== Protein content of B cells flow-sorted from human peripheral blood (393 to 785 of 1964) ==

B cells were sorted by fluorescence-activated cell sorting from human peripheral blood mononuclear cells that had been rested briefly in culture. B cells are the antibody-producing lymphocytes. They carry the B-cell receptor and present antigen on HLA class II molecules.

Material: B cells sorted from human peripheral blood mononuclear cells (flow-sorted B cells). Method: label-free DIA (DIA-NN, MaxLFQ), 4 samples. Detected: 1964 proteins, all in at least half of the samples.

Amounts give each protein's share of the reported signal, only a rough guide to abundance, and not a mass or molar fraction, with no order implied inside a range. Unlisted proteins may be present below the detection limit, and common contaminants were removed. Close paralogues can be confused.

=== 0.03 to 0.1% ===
- ACADM – Medium-chain specific acyl-CoA dehydrogenase, mitochondrial [P11310]
- ACAP1 – Arf-GAP with coiled-coil, ANK repeat and PH domain-containing protein 1 [Q15027]
- AHCY – Adenosylhomocysteinase [P23526]
- ANXA7 – Annexin A7 [P20073]
- APBB1IP – Amyloid beta A4 precursor protein-binding family B member 1-interacting protein [Q7Z5R6]
- CRYZ – Quinone oxidoreductase [Q08257]
- CYFIP2 – Cytoplasmic FMR1-interacting protein 2 [Q96F07]
- FARSA – Phenylalanine--tRNA ligase alpha subunit [Q9Y285]
- HADHA – Trifunctional enzyme subunit alpha, mitochondrial [P40939]
- HK1 – Hexokinase-1 [P19367]
- MYH4 – Myosin-4 [Q9Y623]
- NACA – Nascent polypeptide-associated complex subunit alpha, muscle-specific form [E9PAV3]
- NONO – Non-POU domain-containing octamer-binding protein [Q15233]
- NOP56 – Nucleolar protein 56 [O00567]
- PDIA6 – Protein disulfide-isomerase A6 [Q15084]
- PSMB10 – Proteasome subunit beta type-10 [P40306]
- PSMB2 – Proteasome subunit beta type-2 [P49721]
- RCSD1 – CapZ-interacting protein [Q6JBY9]
- RPL26 – Large ribosomal subunit protein uL24 [P61254]
- RPL27 – Large ribosomal subunit protein eL27 [P61353]
- SEPTIN6 – Septin-6 [Q14141]
- TMEM109 – Voltage-gated monoatomic cation channel TMEM109 [Q9BVC6]
- TPM4 – Tropomyosin alpha-4 chain [P67936]
- TRA2B – Transformer-2 protein homolog beta [P62995]

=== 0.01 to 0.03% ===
- ABHD14B – Putative protein-lysine deacylase ABHD14B [Q96IU4]
- ACAA2 – 3-ketoacyl-CoA thiolase, mitochondrial [P42765]
- ACAT1 – Acetyl-CoA acetyltransferase, mitochondrial [P24752]
- ACAT2 – Acetyl-CoA acetyltransferase, cytosolic [Q9BWD1]
- ACOT9 – Acyl-coenzyme A thioesterase 9, mitochondrial [Q9Y305]
- ACP1 – Low molecular weight phosphotyrosine protein phosphatase [P24666]
- ACTL6A – Actin-like protein 6A [O96019]
- ACTN4 – Alpha-actinin-4 [O43707]
- ADD1 – Alpha-adducin [P35611]
- ADD3 – Gamma-adducin [Q9UEY8]
- ADH5 – Alcohol dehydrogenase class-3 [P11766]
- ADK – Adenosine kinase [P55263]
- AGFG1 – Arf-GAP domain and FG repeat-containing protein 1 [P52594]
- AHSA1 – Activator of 90 kDa heat shock protein ATPase homolog 1 [O95433]
- AIFM1 – Apoptosis-inducing factor 1, mitochondrial [O95831]
- ANP32E – Acidic leucine-rich nuclear phosphoprotein 32 family member E [Q9BTT0]
- AP1B1 – AP-1 complex subunit beta-1 [Q10567]
- API5 – Apoptosis inhibitor 5 [Q9BZZ5]
- APPL1 – DCC-interacting protein 13-alpha [Q9UKG1]
- ARAP1 – Arf-GAP with Rho-GAP domain, ANK repeat and PH domain-containing protein 1 [Q96P48]
- ARF5 – ADP-ribosylation factor 5 [P84085]
- ARG1 – Arginase-1 [P05089]
- ARHGAP17 – Rho GTPase-activating protein 17 [Q68EM7]
- ARHGAP25 – Rho GTPase-activating protein 25 [P42331]
- ARHGEF1 – Rho guanine nucleotide exchange factor 1 [Q92888]
- ARL6IP5 – PRA1 family protein 3 [O75915]
- ARL8B – ADP-ribosylation factor-like protein 8B [Q9NVJ2]
- ARVCF – Splicing regulator ARVCF [O00192]
- ASAH1 – Acid ceramidase [Q13510]
- ATP5F1C – ATP synthase F(1) complex subunit gamma, mitochondrial [P36542]
- ATP5PB – ATP synthase peripheral stalk subunit b, mitochondrial [P24539]
- ATP5PO – ATP synthase peripheral stalk subunit OSCP, mitochondrial [P48047]
- ATP6V1E1 – V-type proton ATPase subunit E 1 [P36543]
- B2M – Beta-2-microglobulin [P61769]
- BCAP31 – B-cell receptor-associated protein 31 [P51572]
- BTF3L4 – Transcription factor BTF3 homolog 4 [Q96K17]
- BTK – Tyrosine-protein kinase BTK [Q06187]
- CACYBP – Calcyclin-binding protein [Q9HB71]
- CAND1 – Cullin-associated NEDD8-dissociated protein 1 [Q86VP6]
- CANX – Calnexin [P27824]
- CAPNS1 – Calpain small subunit 1 [P04632]
- CAPZA2 – F-actin-capping protein subunit alpha-2 [P47755]
- CAST – Calpastatin [P20810]
- CBR1 – Carbonyl reductase [NADPH] 1 [P16152]
- CBX1 – Chromobox protein homolog 1 [P83916]
- CBX3 – Chromobox protein homolog 3 [Q13185]
- CBX5 – Chromobox protein homolog 5 [P45973]
- CCAR2 – Cell cycle and apoptosis regulator protein 2 [Q8N163]
- CCT3 – T-complex protein 1 subunit gamma [P49368]
- CCT7 – T-complex protein 1 subunit eta [Q99832]
- CD22 – B-cell receptor CD22 [P20273]
- CD37 – Leukocyte antigen CD37 [P11049]
- CD47 – Leukocyte surface antigen CD47 [Q08722]
- CDC37 – Hsp90 co-chaperone Cdc37 [Q16543]
- CDV3 – Protein CDV3 homolog [Q9UKY7]
- CHCHD3 – MICOS complex subunit MIC19 [Q9NX63]
- CHMP1B – Charged multivesicular body protein 1b [Q7LBR1]
- CIRBP – Cold-inducible RNA-binding protein [Q14011]
- CLIC4 – Chloride intracellular channel protein 4 [Q9Y696]
- COPA – Coatomer subunit alpha [P53621]
- COPB2 – Coatomer subunit beta' [P35606]
- CPNE1 – Copine-1 [Q99829]
- CPSF6 – Cleavage and polyadenylation specificity factor subunit 6 [Q16630]
- CSE1L – Exportin-2 [P55060]
- CSTB – Cystatin-B [P04080]
- CTBP1 – C-terminal-binding protein 1 [Q13363]
- CYB5B – Cytochrome b5 type B [O43169]
- CYB5R3 – NADH-cytochrome b5 reductase 3 [P00387]
- CYC1 – Cytochrome c1, heme protein, mitochondrial [P08574]
- CYCS – Cytochrome c [P99999]
- CYRIB – CYFIP-related Rac1 interactor B [Q9NUQ9]
- DARS1 – Aspartate--tRNA ligase, cytoplasmic [P14868]
- DCK – Deoxycytidine kinase [P27707]
- DCPS – m7GpppX diphosphatase [Q96C86]
- DDAH2 – Putative hydrolase DDAH2 [O95865]
- DDB1 – DNA damage-binding protein 1 [Q16531]
- DDRGK1 – DDRGK domain-containing protein 1 [Q96HY6]
- DDX1 – ATP-dependent RNA helicase DDX1 [Q92499]
- DEK – Protein DEK [P35659]
- DLD – Dihydrolipoyl dehydrogenase, mitochondrial [P09622]
- DLST – Dihydrolipoyllysine-residue succinyltransferase component of 2-oxoglutarate dehydrogenase complex, mitochondrial [P36957]
- DNM2 – Dynamin-2 [P50570]
- DNPEP – Aspartyl aminopeptidase [Q9ULA0]
- DOCK2 – Dedicator of cytokinesis protein 2 [Q92608]
- DPP3 – Dipeptidyl peptidase 3 [Q9NY33]
- DYNC1LI1 – Cytoplasmic dynein 1 light intermediate chain 1 [Q9Y6G9]
- ECH1 – Delta(3,5)-Delta(2,4)-dienoyl-CoA isomerase, mitochondrial [Q13011]
- ECHDC1 – Ethylmalonyl-CoA decarboxylase [Q9NTX5]
- ECHS1 – Enoyl-CoA hydratase, mitochondrial [P30084]
- ECM1 – Extracellular matrix protein 1 [Q16610]
- EDF1 – Endothelial differentiation-related factor 1 [O60869]
- EEF1B2 – Elongation factor 1-beta [P24534]
- EFTUD2 – 116 kDa U5 small nuclear ribonucleoprotein component [Q15029]
- EHD1 – EH domain-containing protein 1 [Q9H4M9]
- EIF1AY/EIF1AX – Eukaryotic translation initiation factor 1A, Y-chromosomal [O14602]
- EIF2S1 – Eukaryotic translation initiation factor 2 subunit 1 [P05198]
- EIF2S3 – Eukaryotic translation initiation factor 2 subunit 3 [P41091]
- EIF3B – Eukaryotic translation initiation factor 3 subunit B [P55884]
- EIF3C – Eukaryotic translation initiation factor 3 subunit C [Q99613]
- EIF3H – Eukaryotic translation initiation factor 3 subunit H [O15372]
- EIF3I – Eukaryotic translation initiation factor 3 subunit I [Q13347]
- EIF3J – Eukaryotic translation initiation factor 3 subunit J [O75822]
- EIF4A2 – Eukaryotic initiation factor 4A-II [Q14240]
- EIF4H – Eukaryotic translation initiation factor 4H [Q15056]
- EMD – Emerin [P50402]
- EML4 – Echinoderm microtubule-associated protein-like 4 [Q9HC35]
- EPRS1 – Bifunctional glutamate/proline--tRNA ligase [P07814]
- ERP44 – Endoplasmic reticulum resident protein 44 [Q9BS26]
- ETFB – Electron transfer flavoprotein subunit beta [P38117]
- FABP5 – Fatty acid-binding protein 5 [Q01469]
- FAM107B – Protein FAM107B [Q9H098]
- FAM98B – Protein FAM98B [Q52LJ0]
- FERMT3 – Fermitin family homolog 3 [Q86UX7]
- FKBP3 – Peptidyl-prolyl cis-trans isomerase FKBP3 [Q00688]
- FLII – Protein flightless-1 homolog [Q13045]
- FMNL1 – Formin-like protein 1 [O95466]
- FNBP1 – Formin-binding protein 1 [Q96RU3]
- GALT – Galactose-1-phosphate uridylyltransferase [P07902]
- GDI1 – Rab GDP dissociation inhibitor alpha [P31150]
- GFUS – GDP-L-fucose synthase [Q13630]
- GLOD4 – Glyoxalase domain-containing protein 4 [Q9HC38]
- GLS – Glutaminase kidney isoform, mitochondrial [O94925]
- GMFG – Glia maturation factor gamma [O60234]
- GMPPB – Mannose-1-phosphate guanylyltransferase catalytic subunit beta [Q9Y5P6]
- GNA13 – Guanine nucleotide-binding protein subunit alpha-13 [Q14344]
- GNAI3 – Guanine nucleotide-binding protein G(i) subunit alpha-3 [P08754]
- GOT2 – Aspartate aminotransferase, mitochondrial [P00505]
- GPX1 – Glutathione peroxidase 1 [P07203]
- GRHPR – Glyoxylate reductase/hydroxypyruvate reductase [Q9UBQ7]
- GSDMA – Gasdermin-A [Q96QA5]
- GSTK1 – Glutathione S-transferase kappa 1 [Q9Y2Q3]
- GTF2I – General transcription factor II-I [P78347]
- H1-10 – Histone H1.10 [Q92522]
- HADH – Hydroxyacyl-coenzyme A dehydrogenase, mitochondrial [Q16836]
- HARS1 – Histidine--tRNA ligase, cytoplasmic [P12081]
- HCFC1 – Host cell factor 1 [P51610]
- HDAC1 – Histone deacetylase 1 [Q13547]
- HDGFL2 – Hepatoma-derived growth factor-related protein 2 [Q7Z4V5]
- HINT1 – Adenosine 5'-monophosphoramidase HINT1 [P49773]
- HLA-C – HLA class I histocompatibility antigen, C alpha chain [P10321]
- HLA-DMB – HLA class II histocompatibility antigen, DM beta chain [P28068]
- HLA-DOA – HLA class II histocompatibility antigen, DO alpha chain [P06340]
- HLA-DQB1 – HLA class II histocompatibility antigen, DQ beta 1 chain [P01920]
- HMGB3 – High mobility group protein B3 [O15347]
- HMGN4 – High mobility group nucleosome-binding domain-containing protein 4 [O00479]
- HNRNPAB – Heterogeneous nuclear ribonucleoprotein A/B [Q99729]
- HNRNPH3 – Heterogeneous nuclear ribonucleoprotein H3 [P31942]
- HNRNPUL1 – Heterogeneous nuclear ribonucleoprotein U-like protein 1 [Q9BUJ2]
- HSD17B10 – 3-hydroxyacyl-CoA dehydrogenase type-2 [Q99714]
- HSDL2 – Hydroxysteroid dehydrogenase-like protein 2 [Q6YN16]
- HSPA1A/HSPA1B – Heat shock 70 kDa protein 1A [P0DMV8]
- HSPA4 – Heat shock 70 kDa protein 4 [P34932]
- HSPB1 – Heat shock protein beta-1 [P04792]
- IAH1 – Isoamyl acetate-hydrolyzing esterase 1 homolog [Q2TAA2]
- ICAM3 – Intercellular adhesion molecule 3 [P32942]
- IDH1 – Isocitrate dehydrogenase [NADP] cytoplasmic [O75874]
- IDH2 – Isocitrate dehydrogenase [NADP], mitochondrial [P48735]
- IDH3B – Isocitrate dehydrogenase [NAD] subunit beta, mitochondrial [O43837]
- IDH3G – Isocitrate dehydrogenase [NAD] subunit gamma, mitochondrial [P51553]
- IGHD – Immunoglobulin heavy constant delta [P01880]
- IKZF1 – DNA-binding protein Ikaros [Q13422]
- IKZF3 – Zinc finger protein Aiolos [Q9UKT9]
- ILF2 – Interleukin enhancer-binding factor 2 [Q12905]
- ILF3 – Interleukin enhancer-binding factor 3 [Q12906]
- IMMT – MICOS complex subunit MIC60 [Q16891]
- IMPA1 – Inositol monophosphatase 1 [P29218]
- IMPDH2 – Inosine-5'-monophosphate dehydrogenase 2 [P12268]
- INPP5D – Phosphatidylinositol 3,4,5-trisphosphate 5-phosphatase 1 [Q92835]
- IST1 – IST1 homolog [P53990]
- KRAS – GTPase KRas [P01116]
- LANCL1 – Glutathione S-transferase LANCL1 [O43813]
- LRPPRC – Leucine-rich PPR motif-containing protein, mitochondrial [P42704]
- LRRFIP1 – Leucine-rich repeat flightless-interacting protein 1 [Q32MZ4]
- LSM8 – U6 snRNA-associated Sm-like protein LSm8 [O95777]
- LUC7L2 – Putative RNA-binding protein Luc7-like 2 [Q9Y383]
- LYPLA1 – Acyl-protein thioesterase 1 [O75608]
- MACF1 – Microtubule-actin cross-linking factor 1, isoforms 1/2/3/4/5 [Q9UPN3]
- MAP2K3 – Dual specificity mitogen-activated protein kinase kinase 3 [P46734]
- MAP4 – Microtubule-associated protein 4 [P27816]
- MAPK1 – Mitogen-activated protein kinase 1 [P28482]
- MAPRE1 – Microtubule-associated protein RP/EB family member 1 [Q15691]
- ME2 – NAD-dependent malic enzyme, mitochondrial [P23368]
- MTDH – Protein LYRIC [Q86UE4]
- MTHFD1 – C-1-tetrahydrofolate synthase, cytoplasmic [P11586]
- MX1 – Interferon-induced GTP-binding protein Mx1 [P20591]
- MYO1G – Unconventional myosin-Ig [B0I1T2]
- NASP – Nuclear autoantigenic sperm protein [P49321]
- NAXE – NAD(P)H-hydrate epimerase [Q8NCW5]
- NCF1B/NCF1 – Putative neutrophil cytosol factor 1B [A6NI72]
- NDUFA10 – NADH dehydrogenase [ubiquinone] 1 alpha subcomplex subunit 10, mitochondrial [O95299]
- NDUFA4 – Cytochrome c oxidase subunit NDUFA4 [O00483]
- NDUFS1 – NADH-ubiquinone oxidoreductase 75 kDa subunit, mitochondrial [P28331]
- NEDD8 – Ubiquitin-like protein NEDD8 [Q15843]
- NHERF1 – Na(+)/H(+) exchange regulatory cofactor NHE-RF1 [O14745]
- NME1 – Nucleoside diphosphate kinase A [P15531]
- NNT – NAD(P) transhydrogenase, mitochondrial [Q13423]
- NPEPPS – Puromycin-sensitive aminopeptidase [P55786]
- NSF – Vesicle-fusing ATPase [P46459]
- NUCKS1 – Nuclear ubiquitous casein and cyclin-dependent kinase substrate 1 [Q9H1E3]
- NUDC – Nuclear migration protein nudC [Q9Y266]
- NUMA1 – Nuclear mitotic apparatus protein 1 [Q14980]
- NUP210 – Nuclear pore membrane glycoprotein 210 [Q8TEM1]
- OGDH – 2-oxoglutarate dehydrogenase complex component E1 [Q02218]
- OSTF1 – Osteoclast-stimulating factor 1 [Q92882]
- OTUB1 – Ubiquitin thioesterase OTUB1 [Q96FW1]
- OXCT1 – Succinyl-CoA:3-ketoacid coenzyme A transferase 1, mitochondrial [P55809]
- OXSR1 – Serine/threonine-protein kinase OSR1 [O95747]
- P4HB – Protein disulfide-isomerase [P07237]
- PABPN1 – Polyadenylate-binding protein 2 [Q86U42]
- PAFAH1B1 – Platelet-activating factor acetylhydrolase IB subunit beta [P43034]
- PAK2 – Serine/threonine-protein kinase PAK 2 [Q13177]
- PAXX – Protein PAXX [Q9BUH6]
- PCK2 – Phosphoenolpyruvate carboxykinase [GTP], mitochondrial [Q16822]
- PCMT1 – Protein-L-isoaspartate(D-aspartate) O-methyltransferase [P22061]
- PCNP – PEST proteolytic signal-containing nuclear protein [Q8WW12]
- PDAP1 – 28 kDa heat- and acid-stable phosphoprotein [Q13442]
- PDCD10 – Programmed cell death protein 10 [Q9BUL8]
- PDCD6IP – Programmed cell death 6-interacting protein [Q8WUM4]
- PDHB – Pyruvate dehydrogenase E1 component subunit beta, mitochondrial [P11177]
- PDIA4 – Protein disulfide-isomerase A4 [P13667]
- PFKL – ATP-dependent 6-phosphofructokinase, liver type [P17858]
- PGLS – 6-phosphogluconolactonase [O95336]
- PGM1 – Phosphoglucomutase-1 [P36871]
- PIN4 – Peptidyl-prolyl cis-trans isomerase NIMA-interacting 4 [Q9Y237]
- PIP4K2A – Phosphatidylinositol 5-phosphate 4-kinase type-2 alpha [P48426]
- PLCG2 – 1-phosphatidylinositol 4,5-bisphosphate phosphodiesterase gamma-2 [P16885]
- PNP – Purine nucleoside phosphorylase [P00491]
- POF1B – Protein POF1B [Q8WVV4]
- PPA2 – Inorganic pyrophosphatase 2, mitochondrial [Q9H2U2]
- PPP1CA – Serine/threonine-protein phosphatase PP1-alpha catalytic subunit [P62136]
- PPP1R18 – Phostensin [Q6NYC8]
- PPP2R1A – Serine/threonine-protein phosphatase 2A 65 kDa regulatory subunit A alpha isoform [P30153]
- PPP3CA – Protein phosphatase 3 catalytic subunit alpha [Q08209]
- PPP6R1 – Serine/threonine-protein phosphatase 6 regulatory subunit 1 [Q9UPN7]
- PRDX6 – Peroxiredoxin-6 [P30041]
- PRKACA – cAMP-dependent protein kinase catalytic subunit alpha [P17612]
- PRKAR1A – cAMP-dependent protein kinase type I-alpha regulatory subunit [P10644]
- PRKCSH – Glucosidase 2 subunit beta [P14314]
- PRMT5 – Protein arginine N-methyltransferase 5 [O14744]
- PRPF8 – Pre-mRNA-processing-splicing factor 8 [Q6P2Q9]
- PRPSAP2 – Phosphoribosyl pyrophosphate synthase-associated protein 2 [O60256]
- PSIP1 – PC4 and SFRS1-interacting protein [O75475]
- PSMA2 – Proteasome subunit alpha type-2 [P25787]
- PSMA3 – Proteasome subunit alpha type-3 [P25788]
- PSMA5 – Proteasome subunit alpha type-5 [P28066]
- PSMB4 – Proteasome subunit beta type-4 [P28070]
- PSMC2 – 26S proteasome regulatory subunit 7 [P35998]
- PSMD13 – 26S proteasome non-ATPase regulatory subunit 13 [Q9UNM6]
- PSMD2 – 26S proteasome non-ATPase regulatory subunit 2 [Q13200]
- PSMD4 – 26S proteasome non-ATPase regulatory subunit 4 [P55036]
- PTK2B – Protein-tyrosine kinase 2-beta [Q14289]
- PTPA – Serine/threonine-protein phosphatase 2A activator [Q15257]
- PYCARD – Apoptosis-associated speck-like protein containing a CARD [Q9ULZ3]
- PYM1 – Partner of Y14 and mago [Q9BRP8]
- RAB14 – Ras-related protein Rab-14 [P61106]
- RAB33B – Ras-related protein Rab-33B [Q9H082]
- RAB5B – Ras-related protein Rab-5B [P61020]
- RANBP1 – Ran-specific GTPase-activating protein [P43487]
- RBM12 – RNA-binding protein 12 [Q9NTZ6]
- RBM14 – RNA-binding protein 14 [Q96PK6]
- RBM25 – RNA-binding protein 25 [P49756]
- RBM3 – RNA-binding protein 3 [P98179]
- RBM4 – RNA-binding protein 4 [Q9BWF3]
- RBM8A – RNA-binding protein 8A [Q9Y5S9]
- RGS18 – Regulator of G-protein signaling 18 [Q9NS28]
- RHOA – Transforming protein RhoA [P61586]
- RNPEP – Aminopeptidase B [Q9H4A4]
- RPA1 – Replication protein A 70 kDa DNA-binding subunit [P27694]
- RPA2 – Replication protein A 32 kDa subunit [P15927]
- RPL10 – Large ribosomal subunit protein uL16 [P27635]
- RPL14 – Large ribosomal subunit protein eL14 [P50914]
- RPL34 – Large ribosomal subunit protein eL34 [P49207]
- RPL36AL – Ribosomal protein eL42-like [Q969Q0]
- RPL38 – Large ribosomal subunit protein eL38 [P63173]
- RPN1 – Dolichyl-diphosphooligosaccharide--protein glycosyltransferase subunit 1 [P04843]
- RPN2 – Dolichyl-diphosphooligosaccharide--protein glycosyltransferase subunit 2 [P04844]
- RPS10 – Small ribosomal subunit protein eS10 [P46783]
- RPS12 – Small ribosomal subunit protein eS12 [P25398]
- RPS15A – Small ribosomal subunit protein uS8 [P62244]
- RPS27 – Small ribosomal subunit protein eS27 [P42677]
- RSL1D1 – Ribosomal L1 domain-containing protein 1 [O76021]
- RTCB – RNA-splicing ligase RtcB homolog [Q9Y3I0]
- RTN4 – Reticulon-4 [Q9NQC3]
- RUVBL1 – RuvB-like 1 [Q9Y265]
- RUVBL2 – RuvB-like 2 [Q9Y230]
- S100A14 – Protein S100-A14 [Q9HCY8]
- S100A6 – Protein S100-A6 [P06703]
- S100A8 – Protein S100-A8 [P05109]
- SAMHD1 – Deoxynucleoside triphosphate triphosphohydrolase SAMHD1 [Q9Y3Z3]
- SAP18 – Histone deacetylase complex subunit SAP18 [O00422]
- SART3 – Spliceosome associated factor 3, U4/U6 recycling protein [Q15020]
- SDHB – Succinate dehydrogenase [ubiquinone] iron-sulfur subunit, mitochondrial [P21912]
- SEC22B – Vesicle-trafficking protein SEC22b [O75396]
- SEC61B – Protein transport protein Sec61 subunit beta [P60468]
- SELENOH – Selenoprotein H [Q8IZQ5]
- SEPHS1 – Selenide, water dikinase 1 [P49903]
- SEPTIN1 – Septin-1 [Q8WYJ6]
- SERBP1 – SERPINE1 mRNA-binding protein 1 [Q8NC51]
- SF1 – Splicing factor 1 [Q15637]
- SF3A1 – Splicing factor 3A subunit 1 [Q15459]
- SF3A3 – Splicing factor 3A subunit 3 [Q12874]
- SF3B1 – Splicing factor 3B subunit 1 [O75533]
- SF3B2 – Splicing factor 3B subunit 2 [Q13435]
- SF3B3 – Splicing factor 3B subunit 3 [Q15393]
- SFXN1 – Sideroflexin-1 [Q9H9B4]
- SH3BGRL – Adapter SH3BGRL [O75368]
- SH3BGRL3 – SH3 domain-binding glutamic acid-rich-like protein 3 [Q9H299]
- SLC25A1 – Tricarboxylate transport protein, mitochondrial [P53007]
- SLC25A24 – Mitochondrial adenyl nucleotide antiporter SLC25A24 [Q6NUK1]
- SLC25A6 – ADP/ATP translocase 3 [P12236]
- SMARCA5 – SWI/SNF-related matrix-associated actin-dependent regulator of chromatin subfamily A member 5 [O60264]
- SMC1A – Structural maintenance of chromosomes protein 1A [Q14683]
- SNRNP70 – U1 small nuclear ribonucleoprotein 70 kDa [P08621]
- SNRPA1 – U2 small nuclear ribonucleoprotein A' [P09661]
- SNRPB2 – U2 small nuclear ribonucleoprotein B'' [P08579]
- SNX5 – Sorting nexin-5 [Q9Y5X3]
- SNX6 – Sorting nexin-6 [Q9UNH7]
- SOD2 – Superoxide dismutase [Mn], mitochondrial [P04179]
- SPCS3 – Signal peptidase complex subunit 3 [P61009]
- SPTBN1 – Spectrin beta chain, non-erythrocytic 1 [Q01082]
- SQOR – Sulfide:quinone oxidoreductase, mitochondrial [Q9Y6N5]
- SRI – Sorcin [P30626]
- SRP14 – Signal recognition particle 14 kDa protein [P37108]
- STK26 – Serine/threonine-protein kinase 26 [Q9P289]
- STK4 – Serine/threonine-protein kinase 4 [Q13043]
- STOML2 – Stomatin-like protein 2, mitochondrial [Q9UJZ1]
- SUCLG2 – Succinate--CoA ligase [GDP-forming] subunit beta, mitochondrial [Q96I99]
- SYK – Tyrosine-protein kinase SYK [P43405]
- SYPL1 – Synaptophysin-like protein 1 [Q16563]
- TAPBP – Tapasin [O15533]
- TARDBP – TAR DNA-binding protein 43 [Q13148]
- TBCB – Tubulin-folding cofactor B [Q99426]
- THRAP3 – Thyroid hormone receptor-associated protein 3 [Q9Y2W1]
- THUMPD1 – THUMP domain-containing protein 1 [Q9NXG2]
- TIAL1 – Nucleolysin TIAR [Q01085]
- TKFC – Triokinase/FMN cyclase [Q3LXA3]
- TMX1 – Thioredoxin-related transmembrane protein 1 [Q9H3N1]
- TOR1AIP1 – Torsin-1A-interacting protein 1 [Q5JTV8]
- TPD52 – Tumor protein D52 [P55327]
- TPD52L2 – Tumor protein D54 [O43399]
- TPP1 – Tripeptidyl-peptidase 1 [O14773]
- TSN – Translin [Q15631]
- U2AF1 – Splicing factor U2AF 35 kDa subunit [Q01081]
- U2AF2 – Splicing factor U2AF 65 kDa subunit [P26368]
- UBA2 – SUMO-activating enzyme subunit 2 [Q9UBT2]
- UBA6 – Ubiquitin-like modifier-activating enzyme 6 [A0AVT1]
- UBE2L3 – Ubiquitin-conjugating enzyme E2 L3 [P68036]
- UBE2V1 – Ubiquitin-conjugating enzyme E2 variant 1 [Q13404]
- UBLCP1 – Ubiquitin-like domain-containing CTD phosphatase 1 [Q8WVY7]
- UBTF – Nucleolar transcription factor 1 [P17480]
- UFM1 – Ubiquitin-fold modifier 1 [P61960]
- UGP2 – UTP--glucose-1-phosphate uridylyltransferase [Q16851]
- UQCRC1 – Cytochrome b-c1 complex subunit 1, mitochondrial [P31930]
- USP14 – Ubiquitin carboxyl-terminal hydrolase 14 [P54578]
- USP5 – Ubiquitin carboxyl-terminal hydrolase 5 [P45974]
- USP7 – Ubiquitin carboxyl-terminal hydrolase 7 [Q93009]
- VARS1 – Valine--tRNA ligase [P26640]
- VASP – Vasodilator-stimulated phosphoprotein [P50552]
- VAT1 – Synaptic vesicle membrane protein VAT-1 homolog [Q99536]
- VCL – Vinculin [P18206]
- VDAC3 – Non-selective voltage-gated ion channel VDAC3 [Q9Y277]
- VPS26A – Vacuolar protein sorting-associated protein 26A [O75436]
- VPS29 – Vacuolar protein sorting-associated protein 29 [Q9UBQ0]
- WASF2 – Actin-binding protein WASF2 [Q9Y6W5]
- WDFY4 – WD repeat- and FYVE domain-containing protein 4 [Q6ZS81]
- WIPF1 – WAS/WASL-interacting protein family member 1 [O43516]
- YARS1 – Tyrosine--tRNA ligase, cytoplasmic [P54577]
- YWHAH – 14-3-3 protein eta [Q04917]
- ZNF207 – BUB3-interacting and GLEBS motif-containing protein ZNF207 [O43670]